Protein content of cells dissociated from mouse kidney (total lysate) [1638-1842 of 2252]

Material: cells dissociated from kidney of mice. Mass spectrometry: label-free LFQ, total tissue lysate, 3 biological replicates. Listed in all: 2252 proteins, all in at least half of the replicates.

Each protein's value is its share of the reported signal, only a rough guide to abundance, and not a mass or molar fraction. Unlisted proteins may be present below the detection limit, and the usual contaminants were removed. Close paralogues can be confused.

Hdgf (Hepatoma-derived growth factor): 15 ppm; Mrpl14 (Large ribosomal subunit protein uL14m): 15 ppm; Emc8 (ER membrane protein complex subunit 8): 15 ppm, detected in 2 of 3; Arpc1b (Actin-related protein 2/3 complex subunit 1B): 15 ppm; Rpl31 (Large ribosomal subunit protein eL31): 15 ppm; Tomm20 (Mitochondrial import receptor subunit TOM20 homolog): 15 ppm; Mtres1 (Mitochondrial transcription rescue factor 1): 15 ppm; Mia3 (Transport and Golgi organization protein 1 homolog): 15 ppm; Pdp1 ([Pyruvate dehydrogenase [acetyl-transferring]]-phosphatase 1, mitochondrial): 15 ppm; Pisd (Phosphatidylserine decarboxylase proenzyme, mitochondrial): 15 ppm; Pdia5 (Protein disulfide-isomerase A5): 15 ppm; Rufy1 (RUN and FYVE domain-containing protein 1): 15 ppm; Srpra (Signal recognition particle receptor subunit alpha): 15 ppm; Rpl38 (Large ribosomal subunit protein eL38): 15 ppm; Set (Protein SET): 15 ppm; Cops4 (COP9 signalosome complex subunit 4): 15 ppm; Sephs1 (Selenide, water dikinase 1): 15 ppm; Rpl23a (Large ribosomal subunit protein uL23): 15 ppm; Rps10 (Small ribosomal subunit protein eS10): 15 ppm; Atp2b4 (Plasma membrane calcium-transporting ATPase 4): 15 ppm; Ppt1 (Palmitoyl-protein thioesterase 1): 15 ppm; Ube2g2 (Ubiquitin-conjugating enzyme E2 G2): 15 ppm.
Ufl1 (E3 UFM1-protein ligase 1): 15 ppm; Cfl2 (Cofilin-2): 15 ppm; Tardbp (TAR DNA-binding protein 43): 15 ppm; Dgat1 (Diacylglycerol O-acyltransferase 1): 15 ppm; Ddx42 (ATP-dependent RNA helicase DDX42): 15 ppm, detected in 2 of 3; Dpp7 (Dipeptidyl peptidase 2): 15 ppm; Rab27a (Ras-related protein Rab-27A): 15 ppm; Dido1 (Death-inducer obliterator 1): 15 ppm, detected in 2 of 3; Mrpl51 (Large ribosomal subunit protein mL51): 15 ppm; Spag9 (C-Jun-amino-terminal kinase-interacting protein 4): 15 ppm, detected in 2 of 3; Fgfr1op2 (FGFR1 oncogene partner 2 homolog): 15 ppm; Farsb (Phenylalanine--tRNA ligase beta subunit): 15 ppm; Pfkl (ATP-dependent 6-phosphofructokinase, liver type): 15 ppm; Hpx (Hemopexin): 15 ppm; Enpp1 (Ectonucleotide pyrophosphatase/phosphodiesterase family member 1): 15 ppm; Ppp2r2a (Serine/threonine-protein phosphatase 2A 55 kDa regulatory subunit B alpha isoform): 15 ppm; Rpl19 (Large ribosomal subunit protein eL19): 15 ppm; Fastkd2 (FAST kinase domain-containing protein 2, mitochondrial): 14 ppm; Acot3 (Acyl-coenzyme A thioesterase 3): 14 ppm, detected in 2 of 3; Eif4a2 (Eukaryotic initiation factor 4A-II): 14 ppm; Selenom (Selenoprotein M): 14 ppm; Rdh11 (Retinol dehydrogenase 11): 14 ppm.
Slc9a3 (Sodium/hydrogen exchanger 3): 14 ppm; Psma6 (Proteasome subunit alpha type-6): 14 ppm; Slc5a11 (Sodium/myo-inositol cotransporter 2): 14 ppm; Akr1c13 (Aldo-keto reductase family 1 member C13): 14 ppm; Aga (N(4)-(beta-N-acetylglucosaminyl)-L-asparaginase): 14 ppm, detected in 2 of 3; Ppm1a (Protein phosphatase 1A): 14 ppm, detected in 2 of 3; Tbl2 (Transducin beta-like protein 2): 14 ppm; Herpud1 (Homocysteine-responsive endoplasmic reticulum-resident ubiquitin-like domain member 1 protein): 14 ppm; Emc4 (ER membrane protein complex subunit 4): 14 ppm; Psmd5 (26S proteasome non-ATPase regulatory subunit 5): 14 ppm; Acbd3 (Golgi resident protein GCP60): 14 ppm; Pdcd6 (Programmed cell death protein 6): 14 ppm; Erlin1 (Erlin-1): 14 ppm, detected in 2 of 3; Ncstn (Nicastrin): 14 ppm; Arsb (Arylsulfatase B): 14 ppm; Itpa (Inosine triphosphate pyrophosphatase): 14 ppm; Pfdn1 (Prefoldin subunit 1): 14 ppm; Selenof (Selenoprotein F): 14 ppm; Wls (Protein wntless homolog): 14 ppm; Cyp4v2 (Cytochrome P450 4V2): 14 ppm; Gbe1 (1,4-alpha-glucan-branching enzyme): 14 ppm; Tmem126b (Complex I assembly factor TMEM126B, mitochondrial): 14 ppm.
Sel1l (Protein sel-1 homolog 1): 13 ppm; Palm (Paralemmin-1): 13 ppm; Acsl4 (Long-chain-fatty-acid--CoA ligase 4): 13 ppm; Ppcs (Phosphopantothenate--cysteine ligase): 13 ppm; Xpnpep3 (Xaa-Pro aminopeptidase 3): 13 ppm; Ccny (Cyclin-Y): 13 ppm; Sdhaf4 (Succinate dehydrogenase assembly factor 4, mitochondrial): 13 ppm; Dmac2 (Distal membrane-arm assembly complex protein 2): 13 ppm; Gas2 (Growth arrest-specific protein 2): 13 ppm; Pgap1 (GPI inositol-deacylase): 13 ppm; Rhog (Rho-related GTP-binding protein RhoG): 13 ppm; Pa2g4 (Proliferation-associated protein 2G4): 13 ppm; Alyref (THO complex subunit 4): 13 ppm; Emc2 (ER membrane protein complex subunit 2): 13 ppm; Ywhah (14-3-3 protein eta): 13 ppm; Mrpl48 (Large ribosomal subunit protein mL48): 13 ppm; Slc34a3 (Sodium-dependent phosphate transport protein 2C): 13 ppm; Creld2 (Protein disulfide isomerase Creld2): 13 ppm; Slc2a5 (Solute carrier family 2, facilitated glucose transporter member 5): 13 ppm; Antkmt (Adenine nucleotide translocase lysine N-methyltransferase): 13 ppm; Snx5 (Sorting nexin-5): 13 ppm; Srp68 (Signal recognition particle subunit SRP68): 13 ppm.
Commd3 (COMM domain-containing protein 3): 13 ppm; C2cd2l (Phospholipid transfer protein C2CD2L): 13 ppm; Manba (Beta-mannosidase): 13 ppm; Gm4952 (Glycine N-acyltransferase-like protein): 13 ppm; Clcnka (Chloride channel protein ClC-Ka): 13 ppm; Esyt2 (Extended synaptotagmin-2): 13 ppm; Coq10b (Coenzyme Q-binding protein COQ10 homolog B, mitochondrial): 13 ppm; Rusf1 (RUS family member 1): 13 ppm; Agpat5 (1-acyl-sn-glycerol-3-phosphate acyltransferase epsilon): 13 ppm; Tmem177 (Transmembrane protein 177): 13 ppm; Prps2 (Ribose-phosphate pyrophosphokinase 2): 13 ppm; Ap1g1 (AP-1 complex subunit gamma-1): 13 ppm; Alg5 (Dolichyl-phosphate beta-glucosyltransferase): 13 ppm; Wfs1 (Wolframin): 13 ppm; Nat8/Nat8b-ps (N-acetyltransferase 8): 13 ppm; Qars1 (Glutamine--tRNA ligase): 13 ppm; Dync1i2 (Cytoplasmic dynein 1 intermediate chain 2): 13 ppm; Mtfmt (Methionyl-tRNA formyltransferase, mitochondrial): 13 ppm; Ugdh (UDP-glucose 6-dehydrogenase): 13 ppm; Gcnt1 (Beta-1,3-galactosyl-O-glycosyl-glycoprotein beta-1,6-N-acetylglucosaminyltransferase): 13 ppm; Aldh18a1 (Delta-1-pyrroline-5-carboxylate synthase): 13 ppm; Tmed3 (Transmembrane emp24 domain-containing protein 3): 13 ppm.
Dhx30 (ATP-dependent RNA helicase DHX30): 12 ppm; Akr1b7 (Aldo-keto reductase family 1 member B7): 12 ppm; Rps20 (Small ribosomal subunit protein uS10): 12 ppm; Clic5 (Chloride intracellular channel protein 5): 12 ppm; Dctn1 (Dynactin subunit 1): 12 ppm; Actr1a (Alpha-centractin): 12 ppm; Galnt2 (Polypeptide N-acetylgalactosaminyltransferase 2): 12 ppm; Fkbp9 (Peptidyl-prolyl cis-trans isomerase FKBP9): 12 ppm; Dcaf8 (DDB1- and CUL4-associated factor 8): 12 ppm; Pigt (GPI-anchor transamidase component PIGT): 12 ppm; Iars1 (Isoleucine--tRNA ligase, cytoplasmic): 12 ppm; Arl1 (ADP-ribosylation factor-like protein 1): 12 ppm; Nectin2 (Nectin-2): 12 ppm; Pus1 (Pseudouridylate synthase 1 homolog): 12 ppm; Prkag1 (5'-AMP-activated protein kinase subunit gamma-1): 12 ppm; Pcyt2 (Ethanolamine-phosphate cytidylyltransferase): 12 ppm; Pfkm (ATP-dependent 6-phosphofructokinase, muscle type): 12 ppm; Sars1 (Serine--tRNA ligase, cytoplasmic): 12 ppm; Hpn (Serine protease hepsin): 12 ppm; Csde1 (Cold shock domain-containing protein E1): 12 ppm; Dnlz (DNL-type zinc finger protein): 12 ppm; Snx3 (Sorting nexin-3): 12 ppm.
Glb1l (Beta-galactosidase-1-like protein): 12 ppm; Ergic2 (Endoplasmic reticulum-Golgi intermediate compartment protein 2): 12 ppm; Cab39 (Calcium-binding protein 39): 12 ppm; Dhcr7 (7-dehydrocholesterol reductase): 12 ppm; Clcn5 (H(+)/Cl(-) exchange transporter 5): 12 ppm; Git2 (ARF GTPase-activating protein GIT2): 12 ppm, detected in 2 of 3; Mrps33 (Small ribosomal subunit protein mS33): 12 ppm; Psmb4 (Proteasome subunit beta type-4): 12 ppm; Ilf2 (Interleukin enhancer-binding factor 2): 12 ppm; Trabd (TraB domain-containing protein): 12 ppm; Cops7a (COP9 signalosome complex subunit 7a): 12 ppm; Gsn (Gelsolin): 12 ppm; Pmm2 (Phosphomannomutase 2): 12 ppm; Cnpy4 (Protein canopy homolog 4): 12 ppm; Cox11 (Cytochrome c oxidase assembly protein COX11, mitochondrial): 12 ppm; Tbc1d1 (TBC1 domain family member 1): 12 ppm, detected in 2 of 3; Vps4b (Vacuolar protein sorting-associated protein 4B): 12 ppm; Sirt2 (NAD-dependent protein deacetylase sirtuin-2): 12 ppm, detected in 2 of 3; Ufsp2 (Ufm1-specific protease 2): 12 ppm; Rab4a (Ras-related protein Rab-4A): 12 ppm; Pfdn2 (Prefoldin subunit 2): 11 ppm; Aimp2 (Aminoacyl tRNA synthase complex-interacting multifunctional protein 2): 11 ppm.
Copb1 (Coatomer subunit beta): 11 ppm; Tmem254 (Transmembrane protein 254): 11 ppm; Amdhd2 (N-acetylglucosamine-6-phosphate deacetylase): 11 ppm; Sec61a1/Sec61a2 (Protein transport protein Sec61 subunit alpha isoform 1): 11 ppm; Dnaja2 (DnaJ homolog subfamily A member 2): 11 ppm; Gps1 (COP9 signalosome complex subunit 1): 11 ppm; Tbca (Tubulin-specific chaperone A): 11 ppm; Chchd1 (Small ribosomal subunit protein mS37): 11 ppm; Fuca2 (Plasma alpha-L-fucosidase): 11 ppm; Slc25a40 (Mitochondrial glutathione transporter SLC25A40): 11 ppm; Mvp (Major vault protein): 11 ppm; Myl3 (Myosin light chain 3): 11 ppm; Rraga/Rragb (Ras-related GTP-binding protein A): 11 ppm; Ykt6 (Synaptobrevin homolog YKT6): 11 ppm; Ddi2 (Protein DDI1 homolog 2): 11 ppm, detected in 2 of 3; Stx4 (Syntaxin-4): 11 ppm; Camk2d (Calcium/calmodulin-dependent protein kinase type II subunit delta): 11 ppm; Sgta (Small glutamine-rich tetratricopeptide repeat-containing protein alpha): 11 ppm; Cd9 (CD9 antigen): 11 ppm; Ptprk (Receptor-type tyrosine-protein phosphatase kappa): 11 ppm; Ggact (Gamma-glutamylaminecyclotransferase): 11 ppm; Cybc1 (Cytochrome b-245 chaperone 1): 11 ppm.
Map2k2 (Dual specificity mitogen-activated protein kinase kinase 2): 11 ppm; Mpi (Mannose-6-phosphate isomerase): 11 ppm; Diablo (Diablo IAP-binding mitochondrial protein): 11 ppm; Nherf2 (Na(+)/H(+) exchange regulatory cofactor NHE-RF2): 11 ppm; Igf1r (Insulin-like growth factor 1 receptor): 11 ppm; Ap2s1 (AP-2 complex subunit sigma): 11 ppm; Rras (Ras-related protein R-Ras): 11 ppm, detected in 2 of 3; Stk24 (Serine/threonine-protein kinase 24): 11 ppm; G6pdx (Glucose-6-phosphate 1-dehydrogenase X): 11 ppm; Pgp (Glycerol-3-phosphate phosphatase): 11 ppm; Nploc4 (Nuclear protein localization protein 4 homolog): 11 ppm; Tor1aip2 (Torsin-1A-interacting protein 2): 11 ppm; Mtfr1l (Mitochondrial fission regulator 1-like): 11 ppm; Rps27 (Small ribosomal subunit protein eS27): 11 ppm; Ush1c (Harmonin): 11 ppm; Oma1 (Metalloendopeptidase OMA1, mitochondrial): 11 ppm; Ctbp1 (C-terminal-binding protein 1): 11 ppm; Dynlrb1 (Dynein light chain roadblock-type 1): 11 ppm; Stam (Signal transducing adapter molecule 1): 11 ppm; Mapk14 (Mitogen-activated protein kinase 14): 11 ppm; Acyp1 (Acylphosphatase-1): 11 ppm; Apip (Methylthioribulose-1-phosphate dehydratase): 11 ppm.
St14 (Suppressor of tumorigenicity 14 protein homolog): 11 ppm; Tspan9 (Tetraspanin-9): 10 ppm, detected in 2 of 3; Mul1 (Mitochondrial ubiquitin ligase activator of NFKB 1): 10 ppm; Ankfy1 (Rabankyrin-5): 10 ppm; Ttll12 (Tubulin--tyrosine ligase-like protein 12): 10 ppm; Treh (Trehalase): 10 ppm; Pdlim5 (PDZ and LIM domain protein 5): 10 ppm, detected in 2 of 3.